TG 15:0_36:4

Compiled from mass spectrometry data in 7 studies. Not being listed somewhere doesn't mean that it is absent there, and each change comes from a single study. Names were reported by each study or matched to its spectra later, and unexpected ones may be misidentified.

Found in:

* blood plasma (Homo sapiens) — 3 studies
* blood serum (Homo sapiens) — 1 study
* umbilical cord blood plasma (Homo sapiens) — 1 study
* MCF-7 cells (Homo sapiens) — 1 study
* T-47D cells (Homo sapiens) — 1 study

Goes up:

* bone marrow-derived macrophages from male C57BL/6J mice | TLR2 ligand (48 h) vs no ligand, both preloaded with acetylated LDL | 2.1x (n=4)
* bone marrow-derived macrophages from male C57BL/6J mice | TLR3 ligand (48 h) vs no ligand, both preloaded with acetylated LDL | 4.5x (n=4)
* bone marrow-derived macrophages from male C57BL/6J mice | TLR4 ligand (48 h) vs no ligand, both preloaded with acetylated LDL | 11x (n=4)
* bone marrow-derived macrophages from male C57BL/6J mice | TLR7 ligand (48 h) vs no ligand, both preloaded with acetylated LDL | 9.8x (n=4)
* bone marrow-derived macrophages from male C57BL/6J mice | TLR9 ligand (48 h) vs no ligand, both preloaded with acetylated LDL | 2.6x (n=4)
* human MCF-7 breast cancer cells | giredestrant plus palbociclib (7 days) vs DMSO | 1.9x (n=4)